## Drosophila melanogaster CG9922, isoform A (CG9922)

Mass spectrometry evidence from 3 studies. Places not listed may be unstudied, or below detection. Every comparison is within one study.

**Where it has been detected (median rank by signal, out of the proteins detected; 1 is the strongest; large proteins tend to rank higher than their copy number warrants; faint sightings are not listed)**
  whole body | #1300 of 3100 (1 study)
  S2R+ cells | #2600 of 4200 (1 study)

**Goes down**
  Fl(2)d knockdown vs lacZ control knockdown [Drosophila S2R+ cells]: 1.8x (n=4)

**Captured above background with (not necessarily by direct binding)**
  cytosolic V5-TurboID vs lacZ without TurboID [NeutrAvidin pull-downs of biotinylated proteins from fat body of Drosophila melanogaster larvae 6 h after wing imaginal disc ablation]: quantified only in cytosolic V5-TurboID (n=3)